Drosophila melanogaster Cda5 Chitin deacetylase-like 5, isoform B

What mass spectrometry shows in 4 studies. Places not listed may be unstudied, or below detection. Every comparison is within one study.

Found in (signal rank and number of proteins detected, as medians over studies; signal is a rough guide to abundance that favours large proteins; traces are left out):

- head — rank 1900 of 5300 (3 studies, 1200 to 3800)

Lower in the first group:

- salm knockdown vs wild type — indirect flight muscles of adult Drosophila melanogaster — 1.9× (n=2)

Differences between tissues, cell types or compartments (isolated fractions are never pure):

- jump muscle vs flight muscle — Drosophila melanogaster — 1.3× lower (n=2)